# Thalassolituus oleivorans MIL-1 grown on n-octacosane versus Tween 80 [1-169 of 507]

The obligate hydrocarbonoclastic marine bacterium Thalassolituus oleivorans MIL-1 was grown at 16 °C in ONR7a artificial seawater medium for 4 days. Its sole carbon source was either the solid long-chain alkane n-octacosane (C28) or the oleate ester Tween 80, which serves as a non-hydrocarbon control. Very long alkanes are poorly soluble and hard to take up. They may be oxidised at an internal carbon, with the resulting ketone converted to an ester by a Baeyer-Villiger monooxygenase and then split by an esterase.

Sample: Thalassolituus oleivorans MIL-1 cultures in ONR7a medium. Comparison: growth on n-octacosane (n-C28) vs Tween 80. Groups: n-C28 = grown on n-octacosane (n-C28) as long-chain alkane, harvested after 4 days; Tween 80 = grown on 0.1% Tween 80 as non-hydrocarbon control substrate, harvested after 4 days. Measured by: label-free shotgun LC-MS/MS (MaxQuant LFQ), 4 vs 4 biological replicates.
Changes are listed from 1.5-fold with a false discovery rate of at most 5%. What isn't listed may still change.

Of 1294 proteins tested, 276 were higher and 231 lower in “n-C28” than in “Tween 80”.

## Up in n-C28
{"symbol": "TOL_3187", "protein name": "SSD domain-containing protein", "fold change": "340x", "replicates agreeing": "4/4"}
{"symbol": "TOL_3516", "protein name": "Phage tail collar", "fold change": "100x", "replicates agreeing": "4/4"}
{"symbol": "TOL_3515", "protein name": "Phage tail collar", "fold change": "85x", "replicates agreeing": "4/4"}
{"symbol": "TOL_1090", "protein name": "Porin", "fold change": "77x", "replicates agreeing": "4/4"}
{"symbol": "TOL_0365", "protein name": "Protein kinase domain-containing protein", "fold change": "73x", "replicates agreeing": "4/4"}
{"symbol": "TOL_3514", "protein name": "Microcystin dependent protein MdpB", "fold change": "66x", "replicates agreeing": "4/4"}
{"symbol": "TOL_1105", "protein name": "Putative sodium symporter protein", "fold change": "44x", "replicates agreeing": "4/4"}
{"symbol": "TOL_3068", "protein name": "Uncharacterized protein", "fold change": "19x", "replicates agreeing": "4/4"}
{"symbol": "TOL_2508", "protein name": "Probable methyl-accepting chemotaxis protein", "fold change": "17x", "replicates agreeing": "4/4"}
{"symbol": "TOL_0709", "protein name": "Flavin-binding family monooxygenase", "fold change": "16x", "replicates agreeing": "4/4"}
{"symbol": "TOL_2617", "protein name": "Uncharacterized protein", "fold change": "12x", "replicates agreeing": "4/4"}
{"symbol": "TOL_1120", "protein name": "Outer membrane protein beta-barrel domain-containing protein", "fold change": "11x", "replicates agreeing": "4/4"}
{"symbol": "TOL_1202", "protein name": "Uncharacterized protein", "fold change": "11x", "replicates agreeing": "4/4"}
{"symbol": "TOL_1963", "protein name": "Aconitate hydratase", "fold change": "10x", "replicates agreeing": "4/4"}
{"symbol": "TOL_0056", "protein name": "Lipoprotein", "fold change": "7.7x", "replicates agreeing": "4/4"}
{"symbol": "TOL_2451", "protein name": "Peptidase M48, Ste24p", "fold change": "7.5x", "replicates agreeing": "4/4"}
{"symbol": "TOL_1624", "protein name": "Flagellar protein FilC", "fold change": "6.6x", "replicates agreeing": "4/4"}
{"symbol": "TOL_1305", "protein name": "Diguanylate cyclase", "fold change": "6.6x", "replicates agreeing": "4/4"}
{"symbol": "TOL_0392", "protein name": "TPS family secretin", "fold change": "6.5x", "replicates agreeing": "4/4"}
{"symbol": "acsA", "protein name": "Acetyl-coenzyme A synthetase", "fold change": "6.3x", "replicates agreeing": "4/4"}
{"symbol": "TOL_0387", "protein name": "Uncharacterized protein", "fold change": "6.3x", "replicates agreeing": "4/4"}
{"symbol": "TOL_0388", "protein name": "Hemolysin-coregulated protein", "fold change": "5.9x", "replicates agreeing": "4/4"}
{"symbol": "TOL_3240", "protein name": "Type 4 fimbrial biogenesis protein PilO", "fold change": "5.9x", "replicates agreeing": "4/4"}
{"symbol": "TOL_0897", "protein name": "Putative lipoprotein", "fold change": "5.7x", "replicates agreeing": "4/4"}
{"symbol": "TOL_1465", "protein name": "Uncharacterized protein", "fold change": "5.5x", "replicates agreeing": "4/4"}
{"symbol": "TOL_0306", "protein name": "Methyl-accepting chemotaxis protein", "fold change": "5.3x", "replicates agreeing": "4/4"}
{"symbol": "TOL_3208", "protein name": "Chemotaxis methyl-accepting receptor HlyB-like 4HB MCP domain-containing protein", "fold change": "5.2x", "replicates agreeing": "4/4"}
{"symbol": "TOL_0372", "protein name": "Type VI secretion-associated protein, ImpA family", "fold change": "5.1x", "replicates agreeing": "4/4"}
{"symbol": "dctQM5", "protein name": "TRAP dicarboxylate transporter, inner membrane subunit QM", "fold change": "5.1x", "replicates agreeing": "4/4"}
{"symbol": "TOL_0634", "protein name": "Bacterial virulence factor lipase N-terminal domain-containing protein", "fold change": "5.1x", "replicates agreeing": "4/4"}
{"symbol": "TOL_0635", "protein name": "ABC-type dipeptide transport system, periplasmic component", "fold change": "5x", "replicates agreeing": "4/4"}
{"symbol": "TOL_1947", "protein name": "Uncharacterized protein", "fold change": "5x", "replicates agreeing": "4/4"}
{"symbol": "TOL_2871", "protein name": "PilY1 beta-propeller domain-containing protein", "fold change": "5x", "replicates agreeing": "4/4"}
{"symbol": "ftsZ", "protein name": "Cell division protein FtsZ", "fold change": "4.6x", "replicates agreeing": "4/4"}
{"symbol": "TOL_1973", "protein name": "Short-chain dehydrogenase/reductase SDR", "fold change": "4.5x", "replicates agreeing": "4/4"}
{"symbol": "TOL_3239", "protein name": "Type IV pilus biogenesis protein PilP", "fold change": "4.2x", "replicates agreeing": "3/3"}
{"symbol": "TOL_3155", "protein name": "Putative short-chain dehydrogenase", "fold change": "4.2x", "replicates agreeing": "4/4"}
{"symbol": "dctP2", "protein name": "TRAP dicarboxylate transporter, periplasmic subunit P", "fold change": "4.2x", "replicates agreeing": "4/4"}
{"symbol": "TOL_0370", "protein name": "Type VI secretion protein IcmF", "fold change": "4.2x", "replicates agreeing": "4/4"}
{"symbol": "TOL_2667", "protein name": "Glutathione S-transferase domain protein", "fold change": "4.2x", "replicates agreeing": "4/4"}
{"symbol": "TOL_1193", "protein name": "NAD-specific glutamate dehydrogenase", "fold change": "4.1x", "replicates agreeing": "4/4"}
{"symbol": "TOL_0377", "protein name": "Type VI secretion protein, VC_A0110 family", "fold change": "4x", "replicates agreeing": "4/4"}
{"symbol": "TOL_0222", "protein name": "Twin-arginine translocation pathway signal", "fold change": "3.9x", "replicates agreeing": "4/4"}
{"symbol": "TOL_0751", "protein name": "Methyl-accepting chemotaxis protein", "fold change": "3.8x", "replicates agreeing": "4/4"}
{"symbol": "TOL_0763", "protein name": "Methyl-accepting chemotaxis protein", "fold change": "3.8x", "replicates agreeing": "4/4"}
{"symbol": "TOL_0997", "protein name": "HDOD domain-containing protein", "fold change": "3.8x", "replicates agreeing": "4/4"}
{"symbol": "TOL_1156", "protein name": "NarX-like N-terminal domain-containing protein", "fold change": "3.8x", "replicates agreeing": "4/4"}
{"symbol": "TOL_1976", "protein name": "Histidine triad family protein VC2075", "fold change": "3.8x", "replicates agreeing": "4/4"}
{"symbol": "TOL_0244", "protein name": "TonB-dependent receptor, plug", "fold change": "3.8x", "replicates agreeing": "4/4"}
{"symbol": "TOL_0221", "protein name": "Glucose-methanol-choline oxidoreductase", "fold change": "3.8x", "replicates agreeing": "4/4"}
{"symbol": "TOL_1637", "protein name": "Probable aconitate hydratase", "fold change": "3.7x", "replicates agreeing": "4/4"}
{"symbol": "TOL_1685", "protein name": "Superoxide dismutase", "fold change": "3.5x", "replicates agreeing": "3/3"}
{"symbol": "TOL_0366", "protein name": "FHA domain-containing protein", "fold change": "3.4x", "replicates agreeing": "4/4"}
{"symbol": "TOL_0646", "protein name": "Ribosomal subunit interface protein", "fold change": "3.4x", "replicates agreeing": "4/4"}
{"symbol": "TOL_0636", "protein name": "Outer membrane lipoprotein-sorting protein", "fold change": "3.4x", "replicates agreeing": "4/4"}
{"symbol": "TOL_0367", "protein name": "Uncharacterized protein", "fold change": "3.4x", "replicates agreeing": "4/4"}
{"symbol": "TOL_1316", "protein name": "Uncharacterized protein", "fold change": "3.4x", "replicates agreeing": "4/4"}
{"symbol": "TOL_2948", "protein name": "Probable chemotaxis transducer", "fold change": "3.3x", "replicates agreeing": "4/4"}
{"symbol": "TOL_2000", "protein name": "Cytochrome c oxidase, cbb3-type, subunit II", "fold change": "3.2x", "replicates agreeing": "4/4"}
{"symbol": "TOL_3232", "protein name": "VWFA domain-containing protein", "fold change": "3.2x", "replicates agreeing": "4/4"}
{"symbol": "TOL_0628", "protein name": "Alkaline phosphatase", "fold change": "3.2x", "replicates agreeing": "4/4"}
{"symbol": "TOL_1519", "protein name": "PrpE protein", "fold change": "3.1x", "replicates agreeing": "4/4"}
{"symbol": "TOL_0368", "protein name": "Type VI secretion protein", "fold change": "3.1x", "replicates agreeing": "4/4"}
{"symbol": "TOL_2331", "protein name": "Methyl-accepting chemotaxis protein", "fold change": "3.1x", "replicates agreeing": "4/4"}
{"symbol": "TOL_1127", "protein name": "Lipoprotein", "fold change": "3x", "replicates agreeing": "4/4"}
{"symbol": "TOL_1141", "protein name": "Outer membrane lipoprotein-sorting protein", "fold change": "2.9x", "replicates agreeing": "4/4"}
{"symbol": "prpB", "protein name": "2-methylisocitrate lyase", "fold change": "2.9x", "replicates agreeing": "4/4"}

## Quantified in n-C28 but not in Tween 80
{"gene name": "TOL_3188", "name": "Porin domain-containing protein", "replicates detected": "4/4"}
{"gene name": "TOL_0906", "name": "Carboxylesterase", "replicates detected": "4/4"}
{"gene name": "TOL_3272", "name": "Cytochrome c domain-containing protein", "replicates detected": "4/4"}
{"gene name": "TOL_1623", "name": "Predicted double-glycine peptidase", "replicates detected": "4/4"}
{"gene name": "TOL_2037", "name": "Acyl-CoA dehydrogenase", "replicates detected": "4/4"}
{"gene name": "TOL_1965", "name": "Short-chain dehydrogenase", "replicates detected": "4/4"}
{"gene name": "TOL_3196", "name": "Lipoprotein", "replicates detected": "4/4"}
{"gene name": "TOL_0618", "name": "DUF2846 domain-containing protein", "replicates detected": "4/4"}
{"gene name": "TOL_3185", "name": "Halogenase", "replicates detected": "4/4"}
{"gene name": "rpoS", "name": "RNA polymerase sigma factor RpoS", "replicates detected": "4/4"}
{"gene name": "TOL_3140", "name": "Metal-dependent hydrolase", "replicates detected": "4/4"}
{"gene name": "TOL_2510", "name": "CheA signal transduction histidine kinase", "replicates detected": "4/4"}
{"gene name": "TOL_1967", "name": "Phospholipid/glycerol acyltransferase", "replicates detected": "4/4"}
{"gene name": "TOL_2556", "name": "Uncharacterized protein", "replicates detected": "4/4"}
{"gene name": "TOL_1768", "name": "DUF6160 domain-containing protein", "replicates detected": "4/4"}
{"gene name": "TOL_0842", "name": "Lipoprotein", "replicates detected": "4/4"}
{"gene name": "TOL_1276", "name": "Fructosamine kinase", "replicates detected": "4/4"}
{"gene name": "TOL_1600", "name": "Tetratricopeptide repeat protein", "replicates detected": "4/4"}
{"gene name": "TOL_3267", "name": "DUF6795 domain-containing protein", "replicates detected": "4/4"}
{"gene name": "TOL_1557", "name": "Methyl-accepting chemotaxis protein", "replicates detected": "4/4"}
{"gene name": "TOL_2658", "name": "Fatty acid desaturase", "replicates detected": "4/4"}
{"gene name": "TOL_0958", "name": "Transcriptional regulator", "replicates detected": "4/4"}
{"gene name": "TOL_3667", "name": "Heme-binding protein", "replicates detected": "4/4"}
{"gene name": "TOL_2873", "name": "Type IV pilin Tt1218-like domain-containing protein", "replicates detected": "4/4"}

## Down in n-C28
{"gene name": "TOL_1521", "name": "Adenylosuccinate lyase", "fold change": "170x", "replicates agreeing": "3/3"}
{"gene name": "TOL_1949", "name": "Glutathione peroxidase", "fold change": "25x", "replicates agreeing": "4/4"}
{"gene name": "TOL_1904", "name": "HAD-superfamily hydrolase subfamily IIIA:Phosphatase kdsC", "fold change": "18x", "replicates agreeing": "3/3"}
{"gene name": "TOL_2314", "name": "Phasin domain-containing protein", "fold change": "17x", "replicates agreeing": "4/4"}
{"gene name": "TOL_2614", "name": "Type II secretory pathway, ATPase PulE/Tfp pilus assembly pathway, ATPase PilB", "fold change": "15x", "replicates agreeing": "3/3"}
{"gene name": "TOL_3553", "name": "Zinc resistance-associated protein", "fold change": "15x", "replicates agreeing": "4/4"}
{"gene name": "TOL_0877", "name": "Enoyl-CoA hydratase", "fold change": "15x", "replicates agreeing": "3/3"}
{"gene name": "TOL_3547", "name": "Poly-beta-hydroxyalkanoate depolymerase", "fold change": "14x", "replicates agreeing": "4/4"}
{"gene name": "fadL", "name": "FadL family outer membrane protein", "fold change": "10x", "replicates agreeing": "4/4"}
{"gene name": "TOL_1693", "name": "Aconitate hydratase", "fold change": "9x", "replicates agreeing": "4/4"}
{"gene name": "TOL_2609", "name": "Acyl-coenzyme A dehydrogenase", "fold change": "8.7x", "replicates agreeing": "4/4"}
{"gene name": "TOL_2766", "name": "PKHD-type hydroxylase TOL_2766", "fold change": "8.6x", "replicates agreeing": "4/4"}
{"gene name": "TOL_1125", "name": "DUF5610 domain-containing protein", "fold change": "6.6x", "replicates agreeing": "4/4"}
{"gene name": "bioD", "name": "ATP-dependent dethiobiotin synthetase BioD", "fold change": "6.5x", "replicates agreeing": "4/4"}
{"gene name": "TOL_2419", "name": "Enoyl-CoA hydratase", "fold change": "6.4x", "replicates agreeing": "4/4"}
{"gene name": "TOL_3477", "name": "TonB-dependent receptor", "fold change": "6.3x", "replicates agreeing": "4/4"}
{"gene name": "TOL_1356", "name": "Uncharacterized protein", "fold change": "6x", "replicates agreeing": "4/4"}
{"gene name": "msrA", "name": "Peptide methionine sulfoxide reductase MsrA", "fold change": "5.9x", "replicates agreeing": "4/4"}
{"gene name": "TOL_1412", "name": "NADH:flavin oxidoreductase, Old Yellow Enzyme family protein", "fold change": "5.8x", "replicates agreeing": "4/4"}
{"gene name": "TOL_3014", "name": "Carboxyl esterase", "fold change": "5.7x", "replicates agreeing": "4/4"}
{"gene name": "TOL_3015", "name": "S-(hydroxymethyl)glutathione dehydrogenase", "fold change": "5.2x", "replicates agreeing": "4/4"}
{"gene name": "TOL_2765", "name": "FMN-dependent alpha-hydroxy acid dehydrogenase", "fold change": "5.1x", "replicates agreeing": "4/4"}
{"gene name": "glnE", "name": "Glutamate-ammonia-ligase adenylyltransferase", "fold change": "4.8x", "replicates agreeing": "4/4"}
{"gene name": "cobT", "name": "Nicotinate-nucleotide--dimethylbenzimidazole phosphoribosyltransferase", "fold change": "4.4x", "replicates agreeing": "2/2"}
{"gene name": "TOL_2313", "name": "Poly(3-hydroxyalkanoate) synthetase", "fold change": "4.4x", "replicates agreeing": "4/4"}
{"gene name": "TOL_2035", "name": "Outer membrane protein W", "fold change": "4.3x", "replicates agreeing": "2/2"}
{"gene name": "TOL_0552", "name": "Cation efflux family protein", "fold change": "4.2x", "replicates agreeing": "4/4"}
{"gene name": "TOL_2092", "name": "Uncharacterized protein", "fold change": "4.1x", "replicates agreeing": "4/4"}
{"gene name": "TOL_2763", "name": "TonB C-terminal domain-containing protein", "fold change": "4.1x", "replicates agreeing": "4/4"}
{"gene name": "TOL_2038", "name": "Acyl-CoA synthase", "fold change": "4x", "replicates agreeing": "4/4"}
{"gene name": "TOL_1167", "name": "Probable signal peptide protein", "fold change": "4x", "replicates agreeing": "2/2"}
{"gene name": "TOL_2030", "name": "diguanylate cyclase", "fold change": "4x", "replicates agreeing": "4/4"}
{"gene name": "htpX", "name": "Protease HtpX", "fold change": "3.9x", "replicates agreeing": "4/4"}
{"gene name": "TOL_1357", "name": "CusB-like beta-barrel domain-containing protein", "fold change": "3.8x", "replicates agreeing": "4/4"}
{"gene name": "bioF", "name": "8-amino-7-oxononanoate synthase", "fold change": "3.8x", "replicates agreeing": "4/4"}
{"gene name": "TOL_1358", "name": "Uncharacterized protein", "fold change": "3.7x", "replicates agreeing": "4/4"}
{"gene name": "TOL_3274", "name": "Aldehyde dehydrogenase", "fold change": "3.6x", "replicates agreeing": "4/4"}
{"gene name": "TOL_0685", "name": "HTH luxR-type domain-containing protein", "fold change": "3.5x", "replicates agreeing": "4/4"}
{"gene name": "TOL_0633", "name": "Acetyl-CoA acetyltransferase", "fold change": "3.4x", "replicates agreeing": "4/4"}
{"gene name": "TOL_2439", "name": "Zinc metalloprotease", "fold change": "3.4x", "replicates agreeing": "4/4"}
{"gene name": "TOL_0043", "name": "Acyl-CoA dehydrogenase", "fold change": "3.3x", "replicates agreeing": "4/4"}
{"gene name": "TOL_1551", "name": "Aryl-alcohol dehydrogenase-like oxidoreductase", "fold change": "3.2x", "replicates agreeing": "4/4"}
{"gene name": "TOL_1464", "name": "FpvA2 gene product", "fold change": "3.1x", "replicates agreeing": "4/4"}
{"gene name": "TOL_2449", "name": "Pirin-related protein", "fold change": "3.1x", "replicates agreeing": "4/4"}
{"gene name": "TOL_1169", "name": "12-oxophytodienoate reductase", "fold change": "3.1x", "replicates agreeing": "4/4"}
{"gene name": "TOL_1207", "name": "RND transporter, HAE1/HME family, permease protein", "fold change": "3.1x", "replicates agreeing": "4/4"}
{"gene name": "thiG", "name": "Thiazole synthase", "fold change": "3.1x", "replicates agreeing": "4/4"}
{"gene name": "TOL_2815", "name": "Cyclopropane-fatty-acyl-phospholipid synthase", "fold change": "3x", "replicates agreeing": "4/4"}
{"gene name": "TOL_1245", "name": "DUF349 domain-containing protein", "fold change": "3x", "replicates agreeing": "4/4"}
{"gene name": "TOL_2348", "name": "Cysteine desulfurase activator ATPase", "fold change": "3x", "replicates agreeing": "4/4"}
{"gene name": "fumC", "name": "Fumarate hydratase class II", "fold change": "2.9x", "replicates agreeing": "4/4"}
{"gene name": "TOL_1174", "name": "Mobilization protein MobD", "fold change": "2.9x", "replicates agreeing": "4/4"}
{"gene name": "tpx", "name": "Probable thiol peroxidase", "fold change": "2.9x", "replicates agreeing": "4/4"}
{"gene name": "TOL_0697", "name": "ROK", "fold change": "2.7x", "replicates agreeing": "3/3"}
{"gene name": "TOL_0957", "name": "Acyl-CoA dehydrogenase", "fold change": "2.7x", "replicates agreeing": "4/4"}
{"gene name": "TOL_0947", "name": "Cysteine desulfurase used in synthesis of Fe-S cluster (TRNA4-thiouridine sulfur transferase)", "fold change": "2.7x", "replicates agreeing": "4/4"}
{"gene name": "TOL_0910", "name": "GCVT N-terminal domain-containing protein", "fold change": "2.7x", "replicates agreeing": "4/4"}
{"gene name": "TOL_0918", "name": "Alginate biosynthesis negative regulator, serine protease AlgY", "fold change": "2.7x", "replicates agreeing": "4/4"}
{"gene name": "TOL_2350", "name": "Cysteine desulfurase", "fold change": "2.7x", "replicates agreeing": "4/4"}
{"gene name": "TOL_2349", "name": "SufD gene product", "fold change": "2.6x", "replicates agreeing": "4/4"}
{"gene name": "hflX", "name": "GTPase HflX", "fold change": "2.6x", "replicates agreeing": "4/4"}
{"gene name": "TOL_2536", "name": "EpsT", "fold change": "2.6x", "replicates agreeing": "4/4"}
{"gene name": "TOL_0712", "name": "3-oxoacyl-ACP reductase", "fold change": "2.5x", "replicates agreeing": "4/4"}
{"gene name": "TOL_2727", "name": "3-oxoacyl-(Acyl-carrier-protein) synthase III", "fold change": "2.5x", "replicates agreeing": "4/4"}
{"gene name": "TOL_3341", "name": "Replicative DNA helicase", "fold change": "2.5x", "replicates agreeing": "4/4"}
{"gene name": "TOL_3521", "name": "Molybdenum cofactor biosynthesis protein B", "fold change": "2.5x", "replicates agreeing": "4/4"}
{"gene name": "TOL_0668", "name": "UDP-N-acetylmuramate:L-alanyl-gamma-D-glutamyl-meso-diaminopimelate ligase", "fold change": "2.5x", "replicates agreeing": "4/4"}

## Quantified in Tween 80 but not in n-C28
{"gene name": "TOL_0986", "name": "SHSP domain-containing protein", "replicates detected": "4/4"}
{"gene name": "TOL_3349", "name": "Flavodoxin", "replicates detected": "4/4"}
{"gene name": "TOL_2095", "name": "Thiamine biosynthesis protein ThiO", "replicates detected": "4/4"}
{"gene name": "TOL_3357", "name": "Enoyl-(Acyl-carrier-protein) reductase II", "replicates detected": "4/4"}
{"gene name": "bioC", "name": "Malonyl-[acyl-carrier protein] O-methyltransferase", "replicates detected": "4/4"}
{"gene name": "TOL_2107", "name": "Mannosyl-3-phosphoglycerate phosphatase", "replicates detected": "4/4"}
{"gene name": "TOL_2033", "name": "Cardiolipin synthetase", "replicates detected": "4/4"}
{"gene name": "TOL_3338", "name": "TonB-dependent copper receptor", "replicates detected": "4/4"}
{"gene name": "rnd", "name": "Ribonuclease D", "replicates detected": "4/4"}
{"gene name": "TOL_2158", "name": "histidine kinase", "replicates detected": "4/4"}
{"gene name": "TOL_2723", "name": "Dihydropteroate synthase", "replicates detected": "4/4"}

On octacosane a flavin-binding monooxygenase, a candidate Baeyer-Villiger enzyme, is strongly raised, and a carboxylesterase was detected only on the alkane. Porins, a sodium symporter, chemotaxis receptors, phage tail collar proteins and type VI secretion components also rise. Ribosomal proteins tend to be somewhat higher on octacosane, which may reflect a difference in growth state.